## (1 of 2) K01148 - poly(A)-specific ribonuclease (PARN) (CHLRE_02g095071v5), Chlamydomonas reinhardtii

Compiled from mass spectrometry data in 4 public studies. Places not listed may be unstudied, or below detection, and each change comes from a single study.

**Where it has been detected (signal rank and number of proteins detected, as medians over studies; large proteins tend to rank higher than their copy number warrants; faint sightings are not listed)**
- cultured cells	#2600 of 7100 (3 studies, 2500 to 3500)

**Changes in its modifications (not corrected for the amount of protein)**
- S830 phosphorylation (CHLRE_02g095071v5): Chlamydomonas reinhardtii cells grown photoautotrophically in TP medium (strains CC-124, CC-125 and CC-4375 IFT46::YFP) | high light for 24 h vs normal light | 1.7x lower (n=12)
- S832 phosphorylation (CHLRE_02g095071v5): Chlamydomonas reinhardtii cells grown photoautotrophically in TP medium (strains CC-124, CC-125 and CC-4375 IFT46::YFP) | high light for 24 h vs normal light | 1.7x lower (n=12)